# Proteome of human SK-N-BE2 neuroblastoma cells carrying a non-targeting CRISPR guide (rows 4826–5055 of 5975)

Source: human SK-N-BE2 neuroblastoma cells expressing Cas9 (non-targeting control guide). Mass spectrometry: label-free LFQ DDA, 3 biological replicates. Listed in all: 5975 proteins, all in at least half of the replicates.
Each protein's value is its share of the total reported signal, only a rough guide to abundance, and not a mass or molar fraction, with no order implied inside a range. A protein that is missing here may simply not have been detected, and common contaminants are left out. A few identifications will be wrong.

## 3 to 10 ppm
AACS, Acetoacetyl-CoA synthetase [Q86V21]
ACSS2, Acetyl-coenzyme A synthetase, cytoplasmic [Q9NR19]
AGPAT1, 1-acyl-sn-glycerol-3-phosphate acyltransferase alpha [Q99943]
AGPAT3, 1-acyl-sn-glycerol-3-phosphate acyltransferase gamma [Q9NRZ7]
AGTRAP, Type-1 angiotensin II receptor-associated protein [Q6RW13]
AKT2, RAC-beta serine/threonine-protein kinase [P31751]
ANGEL2, Protein angel homolog 2 [Q5VTE6]
ANKRD54, Ankyrin repeat domain-containing protein 54 [B5MCX7]
AP1G2, AP-1 complex subunit gamma-like 2 [O75843]
AP3S2, AP-3 complex subunit sigma-2 [P59780]
APOO, MICOS complex subunit MIC26 [Q9BUR5]
APTX, Aprataxin [Q7Z2E3]
ARHGAP18, Rho GTPase-activating protein 18 [Q8N392]
ARID5B, AT-rich interactive domain-containing protein 5B [Q14865]
ARL6, ADP-ribosylation factor-like protein 6 [Q9H0F7]
ARRB2, Beta-arrestin-2 [P32121]
ASTN2, Astrotactin-2 [O75129]
AURKA, Aurora kinase A [O14965]
AVL9, Late secretory pathway protein AVL9 homolog [Q8NBF6]
BCHE, Cholinesterase [P06276]
BCL9L, B-cell CLL/lymphoma 9-like protein [Q86UU0]
BCOR, BCL-6 corepressor [Q6W2J9]
BDH1, D-beta-hydroxybutyrate dehydrogenase, mitochondrial [Q02338]
BIRC5, Baculoviral IAP repeat-containing protein 5 [O15392]
BLOC1S4, Biogenesis of lysosome-related organelles complex 1 subunit 4 [Q9NUP1]
BRI3BP, BRI3-binding protein [Q8WY22]
C11orf54, Ester hydrolase C11orf54 [Q9H0W9]
C19orf25, UPF0449 protein C19orf25 [Q9UFG5]
CANT1, Soluble calcium-activated nucleotidase 1 [Q8WVQ1]
CASP7, Caspase-7 [P55210]
CBX6, Chromobox protein homolog 6 [O95503]
CCDC90B, Coiled-coil domain-containing protein 90B, mitochondrial [Q9GZT6]
CCNB2, G2/mitotic-specific cyclin-B2 [O95067]
CDC45, Cell division control protein 45 homolog [O75419]
CDCA7L, Cell division cycle-associated 7-like protein [Q96GN5]
CELF2, CUGBP Elav-like family member 2 [O95319]
CENPU, Centromere protein U [Q71F23]
CHMP2B, Charged multivesicular body protein 2b [Q9UQN3]
COG6, Conserved oligomeric Golgi complex subunit 6 [Q9Y2V7]
CRAT, Carnitine O-acetyltransferase [P43155]
CTSL, Procathepsin L [P07711]
CTU2, Cytoplasmic tRNA 2-thiolation protein 2 [Q2VPK5]
CXADR, Coxsackievirus and adenovirus receptor [P78310]
CYB5R4, Cytochrome b5 reductase 4 [Q7L1T6]
CYTH1, Cytohesin-1 [Q15438]
DAB2IP, Disabled homolog 2-interacting protein [Q5VWQ8]
DACH1, Dachshund homolog 1 [Q9UI36]
DBH, Dopamine beta-hydroxylase [P09172]
DERPC, Decreased expression in renal and prostate cancer protein [P0CG12]
DHRS7B, Dehydrogenase/reductase SDR family member 7B [Q6IAN0]
DHX34, Probable ATP-dependent RNA helicase DHX34 [Q14147]
DKK1, Dickkopf-related protein 1 [O94907]
DNAJB14, DnaJ homolog subfamily B member 14 [Q8TBM8]
DNAJC12, DnaJ homolog subfamily C member 12 [Q9UKB3]
DNAJC16, DnaJ homolog subfamily C member 16 [Q9Y2G8]
DNAJC21, DnaJ homolog subfamily C member 21 [Q5F1R6]
DNMBP, Dynamin-binding protein [Q6XZF7]
DNTTIP1, Deoxynucleotidyltransferase terminal-interacting protein 1 [Q9H147]
DROSHA, Ribonuclease 3 [Q9NRR4]
DTL, Denticleless protein homolog [Q9NZJ0]
DTNBP1, Dysbindin [Q96EV8]
DVL2, Segment polarity protein dishevelled homolog DVL-2 [O14641]
EAPP, E2F-associated phosphoprotein [Q56P03]
EI24, Etoposide-induced protein 2.4 homolog [O14681]
ELL, RNA polymerase II elongation factor ELL [P55199]
EMC4, ER membrane protein complex subunit 4 [Q5J8M3]
EML1, Echinoderm microtubule-associated protein-like 1 [O00423]
ERCC5, DNA excision repair protein ERCC-5 [P28715]
ETNK1, Ethanolamine kinase 1 [Q9HBU6]
FABP3, Fatty acid-binding protein, heart [P05413]
FADD, FAS-associated death domain protein [Q13158]
FAM83D, Protein FAM83D [Q9H4H8]
FBXO7, F-box only protein 7 [Q9Y3I1]
FKBP11, Peptidyl-prolyl cis-trans isomerase FKBP11 [Q9NYL4]
FOXJ3, Forkhead box protein J3 [Q9UPW0]
FOXRED1, FAD-dependent oxidoreductase domain-containing protein 1 [Q96CU9]
FSAF1, 40S small subunit processome assembly factor 1 [Q8NDD1]
FUT8, Alpha-(1,6)-fucosyltransferase [Q9BYC5]
FXYD6, FXYD domain-containing ion transport regulator 6 [Q9H0Q3]
FYTTD1, UAP56-interacting factor [Q96QD9]
GAB2, GRB2-associated-binding protein 2 [Q9UQC2]
GMDS, GDP-mannose 4,6 dehydratase [O60547]
GMNN, Geminin [O75496]
GNG10, Guanine nucleotide-binding protein G(I)/G(S)/G(O) subunit gamma-10 [P50151]
GOLGA1, Golgin subfamily A member 1 [Q92805]
GPATCH2, G patch domain-containing protein 2 [Q9NW75]
GPC3, Glypican-3 [P51654]
GSDME, Gasdermin-E [O60443]
GTF2H3, General transcription factor IIH subunit 3 [Q13889]
GTF3C6, General transcription factor 3C polypeptide 6 [Q969F1]
HAUS2, HAUS augmin-like complex subunit 2 [Q9NVX0]
HECTD3, E3 ubiquitin-protein ligase HECTD3 [Q5T447]
HIP1, Huntingtin-interacting protein 1 [O00291]
HOXC6, Homeobox protein Hox-C6 [P09630]
ICMT, Protein-S-isoprenylcysteine O-methyltransferase [O60725]
INO80E, INO80 complex subunit E [Q8NBZ0]
ITPK1, Inositol-tetrakisphosphate 1-kinase [Q13572]
JADE1, Protein Jade-1 [Q6IE81]
JAGN1, Protein jagunal homolog 1 [Q8N5M9]
JMY, Junction-mediating and -regulatory protein [Q8N9B5]
JUNB, Transcription factor JunB [P17275]
KAT2A, Histone acetyltransferase KAT2A [Q92830]
KHDC4, KH homology domain-containing protein 4 [Q7Z7F0]
KIAA2013, Uncharacterized protein KIAA2013 [Q8IYS2]
KIFAP3, Kinesin-associated protein 3 [Q92845]
L3HYPDH, Trans-3-hydroxy-L-proline dehydratase [Q96EM0]
LCMT1, Leucine carboxyl methyltransferase 1 [Q9UIC8]
LGALSL, Galectin-related protein [Q3ZCW2]
LIN9, Protein lin-9 homolog [Q5TKA1]
LRRFIP2, Leucine-rich repeat flightless-interacting protein 2 [Q9Y608]
LSAMP, Limbic system-associated membrane protein [Q13449]
LUM, Lumican [P51884]
LYRM4, LYR motif-containing protein 4 [Q9HD34]
LYSMD2, LysM and putative peptidoglycan-binding domain-containing protein 2 [Q8IV50]
MAFG, Transcription factor MafG [O15525]
MAP3K20, Mitogen-activated protein kinase kinase kinase 20 [Q9NYL2]
MAP3K7, Mitogen-activated protein kinase kinase kinase 7 [O43318]
MAPKAPK5, MAP kinase-activated protein kinase 5 [Q8IW41]
MED30, Mediator of RNA polymerase II transcription subunit 30 [Q96HR3]
MED6, Mediator of RNA polymerase II transcription subunit 6 [O75586]
MED7, Mediator of RNA polymerase II transcription subunit 7 [O43513]
METTL2B/METTL2A, tRNA N(3)-cytidine methyltransferase METTL2B [Q6P1Q9]
METTL5, rRNA N(6)-adenosine-methyltransferase METTL5 [Q9NRN9]
MICALL1, MICAL-like protein 1 [Q8N3F8]
MICU1, Calcium uptake protein 1, mitochondrial [Q9BPX6]
MID1, E3 ubiquitin-protein ligase Midline-1 [O15344]
MIOS, GATOR2 complex protein MIOS [Q9NXC5]
MIS18BP1, Mis18-binding protein 1 [Q6P0N0]
MMADHC, Cobalamin trafficking protein CblD [Q9H3L0]
MMS22L, Protein MMS22-like [Q6ZRQ5]
MTERF4, Transcription termination factor 4, mitochondrial [Q7Z6M4]
MTF2, Metal-response element-binding transcription factor 2 [Q9Y483]
MTUS1, Microtubule-associated tumor suppressor 1 [Q9ULD2]
MYOF, Myoferlin [Q9NZM1]
NDUFAF1, Complex I intermediate-associated protein 30, mitochondrial [Q9Y375]
NF2, Merlin [P35240]
NHEJ1, Non-homologous end-joining factor 1 [Q9H9Q4]
NKAPD1, Uncharacterized protein NKAPD1 [Q6ZUT1]
NMRAL1, NmrA-like family domain-containing protein 1 [Q9HBL8]
NMT2, Glycylpeptide N-tetradecanoyltransferase 2 [O60551]
NOA1, Nitric oxide-associated protein 1 [Q8NC60]
NPC1, NPC intracellular cholesterol transporter 1 [O15118]
NSUN6, tRNA (cytosine(72)-C(5))-methyltransferase NSUN6 [Q8TEA1]
NT5DC3, 5'-nucleotidase domain-containing protein 3 [Q86UY8]
OGDHL, 2-oxoglutarate dehydrogenase-like, mitochondrial [Q9ULD0]
PALD1, Paladin [Q9ULE6]
PBX2, Pre-B-cell leukemia transcription factor 2 [P40425]
PCIF1, mRNA (2'-O-methyladenosine-N(6)-)-methyltransferase [Q9H4Z3]
PCNT, Pericentrin [O95613]
PCYT2, Ethanolamine-phosphate cytidylyltransferase [Q99447]
PEX1, Peroxisomal ATPase PEX1 [O43933]
PGM2L1, Glucose 1,6-bisphosphate synthase [Q6PCE3]
PIK3R1, Phosphatidylinositol 3-kinase regulatory subunit alpha [P27986]
PLXND1, Plexin-D1 [Q9Y4D7]
POLG2, DNA polymerase subunit gamma-2 [Q9UHN1]
POP7, Ribonuclease P protein subunit p20 [O75817]
PPP3CC, Serine/threonine-protein phosphatase 2B catalytic subunit gamma isoform [P48454]
PPP6R2, Serine/threonine-protein phosphatase 6 regulatory subunit 2 [O75170]
PRNP, Major prion protein [P04156]
PTBP2, Polypyrimidine tract-binding protein 2 [Q9UKA9]
PTDSS2, Phosphatidylserine synthase 2 [Q9BVG9]
PTGFRN, Prostaglandin F2 receptor negative regulator [Q9P2B2]
PTPN13, Tyrosine-protein phosphatase non-receptor type 13 [Q12923]
PURA, Transcriptional activator protein Pur-alpha [Q00577]
RAB30, Ras-related protein Rab-30 [Q15771]
RAD18, E3 ubiquitin-protein ligase RAD18 [Q9NS91]
RFX3, Transcription factor RFX3 [P48380]
RHOC, Rho-related GTP-binding protein RhoC [P08134]
RLF, Zinc finger protein Rlf [Q13129]
RMDN2, Regulator of microtubule dynamics protein 2 [Q96LZ7]
RMND1, Required for meiotic nuclear division protein 1 homolog [Q9NWS8]
RNASEL, 2-5A-dependent ribonuclease [Q05823]
RND3, Rho-related GTP-binding protein RhoE [P61587]
RNF14, E3 ubiquitin-protein ligase RNF14 [Q9UBS8]
RNF169, E3 ubiquitin-protein ligase RNF169 [Q8NCN4]
RPS6KA1, Ribosomal protein S6 kinase alpha-1 [Q15418]
RSBN1, Lysine-specific demethylase 9 [Q5VWQ0]
SAMD11, Sterile alpha motif domain-containing protein 11 [Q96NU1]
SAPCD2, Suppressor APC domain-containing protein 2 [Q86UD0]
SCGN, Secretagogin [O76038]
SEC14L1, SEC14-like protein 1 [Q92503]
SEC22A, Vesicle-trafficking protein SEC22a [Q96IW7]
SERINC1, Serine incorporator 1 [Q9NRX5]
SLC25A33, Solute carrier family 25 member 33 [Q9BSK2]
SMAD5, Mothers against decapentaplegic homolog 5 [Q99717]
SOX11, Transcription factor SOX-11 [P35716]
SRSF8, Serine/arginine-rich splicing factor 8 [Q9BRL6]
STAT2, Signal transducer and activator of transcription 2 [P52630]
STK11IP, Serine/threonine-protein kinase 11-interacting protein [Q8N1F8]
STK17B, Serine/threonine-protein kinase 17B [O94768]
STXBP5, Syntaxin-binding protein 5 [Q5T5C0]
SURF1, Surfeit locus protein 1 [Q15526]
TANGO6, Transport and Golgi organization protein 6 homolog [Q9C0B7]
TJAP1, Tight junction-associated protein 1 [Q5JTD0]
TLK1, Serine/threonine-protein kinase tousled-like 1 [Q9UKI8]
TMEM65, Transmembrane protein 65 [Q6PI78]
TNRC6A, Trinucleotide repeat-containing gene 6A protein [Q8NDV7]
TOM1L2, TOM1-like protein 2 [Q6ZVM7]
TRAPPC1, Trafficking protein particle complex subunit 1 [Q9Y5R8]
TRIM9, E3 ubiquitin-protein ligase TRIM9 [Q9C026]
UBAC1, Ubiquitin-associated domain-containing protein 1 [Q9BSL1]
UBR2, E3 ubiquitin-protein ligase UBR2 [Q8IWV8]
UCKL1, Uridine-cytidine kinase-like 1 [Q9NWZ5]
UQCR10, Cytochrome b-c1 complex subunit 9 [Q9UDW1]
VAMP2, Vesicle-associated membrane protein 2 [P63027]
VARS2, Valine--tRNA ligase, mitochondrial [B7ZL25]
VEZT, Vezatin [Q9HBM0]
VPS37A, Vacuolar protein sorting-associated protein 37A [Q8NEZ2]
WDR45B, WD repeat domain phosphoinositide-interacting protein 3 [Q5MNZ6]
WDR89, WD repeat-containing protein 89 [Q96FK6]
WIPI2, WD repeat domain phosphoinositide-interacting protein 2 [Q9Y4P8]
XIAP, E3 ubiquitin-protein ligase XIAP [P98170]
XPC, DNA repair protein complementing XP-C cells [Q01831]
XPNPEP3, Xaa-Pro aminopeptidase 3 [Q9NQH7]
XPO6, Exportin-6 [Q96QU8]
YIF1B, Protein YIF1B [Q5BJH7]
ZBTB1, Zinc finger and BTB domain-containing protein 1 [Q9Y2K1]
ZBTB21, Zinc finger and BTB domain-containing protein 21 [Q9ULJ3]
ZBTB40, Zinc finger and BTB domain-containing protein 40 [Q9NUA8]
ZBTB8OS, Protein archease [Q8IWT0]
ZCCHC17, Zinc finger CCHC domain-containing protein 17 [Q9NP64]
ZFAND1, AN1-type zinc finger protein 1 [Q8TCF1]
ZFAND6, AN1-type zinc finger protein 6 [Q6FIF0]
ZKSCAN1, Zinc finger protein with KRAB and SCAN domains 1 [P17029]
ZNF292, Zinc finger protein 292 [O60281]
ZNF316, Zinc finger protein 316 [A6NFI3]
ZNF451, E3 SUMO-protein ligase ZNF451 [Q9Y4E5]
ZNF460, Zinc finger protein 460 [Q14592]
ZNF574, Zinc finger protein 574 [Q6ZN55]
ZWINT, Outer kinetochore KNL1 complex subunit ZWINT [O95229]